Rattus norvegicus Ythdf1 YTH domain-containing family protein [Q4V8J6]

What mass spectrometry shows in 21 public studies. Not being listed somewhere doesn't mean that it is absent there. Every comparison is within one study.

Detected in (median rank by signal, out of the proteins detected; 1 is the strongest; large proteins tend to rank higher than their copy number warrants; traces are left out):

- cultured neuronal cells  #1600 of 6300 (1 study)
- heart primordium  #2200 of 7200 (1 study)
- cortical neurons  #2100 of 4700 (1 study)
- INS-1 cells  #2300 of 5000 (1 study)
- RCS cells  #1900 of 3400 (1 study)
- INS-1E cells  #3400 of 10000 (1 study)
- neurointermediate lobe of pituitary  #3000 of 7800 (1 study)
- primitive heart tube  #2900 of 7100 (1 study)
- submandibular gland  #2700 of 4700 (1 study)
- hippocampus  #3400 of 6800 (4 studies, 2700 to 4000)
- cardiomyocytes  #3100 of 5500 (1 study)
- bone marrow mesenchymal stromal cells  #3900 of 7300 (1 study)
- NR8383 cells  #3700 of 6000 (1 study)
- trigeminal ganglion  #3300 of 4800 (1 study)
- heart  #4100 of 6700 (1 study)
- kidney  #4600 of 7600 (2 studies, 4300 to 4900)

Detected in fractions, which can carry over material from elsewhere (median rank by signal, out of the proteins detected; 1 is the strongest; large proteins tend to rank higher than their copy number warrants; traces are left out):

- INS-1E cells, membranes  #2100 of 9300 (1 study)

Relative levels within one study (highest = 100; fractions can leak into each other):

- fractions of INS-1E cells: membranes 100, whole 51, nucleus 46, cytoplasm 30

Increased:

- membrane-enriched fraction of rat L6 myoblast cell line differentiated into myotubes | 7-day myotubes vs undifferentiated myoblasts | 1.4× (n=3)

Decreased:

- lung tissue of rats | 3 h after oleic acid vs before treatment | 1.6× (n=3)

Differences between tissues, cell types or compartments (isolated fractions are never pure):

- Rattus norvegicus INS-1E cells | cytoplasm vs total lysate | 2× lower (n=3)
- Rattus norvegicus INS-1E cells | membrane fraction vs total lysate | 1.6× higher (n=3)